PA14_35790 – Putative homospermidine synthase in Pseudomonas aeruginosa

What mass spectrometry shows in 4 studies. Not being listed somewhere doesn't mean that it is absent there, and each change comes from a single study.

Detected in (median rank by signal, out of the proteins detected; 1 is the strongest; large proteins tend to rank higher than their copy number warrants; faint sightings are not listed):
• pellicle biofilm	no. 1100 of 1800 (1 study)

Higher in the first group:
• Pseudomonas aeruginosa UCBPP-PA14 cells in MOPS minimal medium | nutrient-replete growth vs 48 h nitrogen starvation | 4.6x (n=4)
• Pseudomonas aeruginosa PA14 liquid cultures | 6 h vs 1 h of growth | 2x (n=4)

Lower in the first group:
• Pseudomonas aeruginosa PA14 cells grown in metal-replete chemically defined medium | 10 µM calprotectin vs untreated | 2x (n=5)
• Pseudomonas aeruginosa UCBPP-PA14 cells in MOPS minimal medium | 24 h carbon starvation (after nitrogen starvation) vs 48 h nitrogen starvation | 15x (n=4)